## TG 18:0_18:2_20:0

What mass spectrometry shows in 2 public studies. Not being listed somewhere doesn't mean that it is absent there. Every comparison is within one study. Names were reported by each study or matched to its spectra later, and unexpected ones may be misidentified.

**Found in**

• blood serum (Homo sapiens): 1 study
• mPDAC1 cells (Mus musculus): 1 study
• pancreatic tumor cancer cells (Mus musculus): 1 study
• pancreatic cancer cells (Mus musculus): 1 study

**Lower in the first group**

• lipid-depleted vs lipid-replete serum, in TIFM — KrasG12D; Trp53-null mouse pancreatic ductal adenocarcinoma cells (mPDAC1) cultured in TIFM — 2.5x (n=3)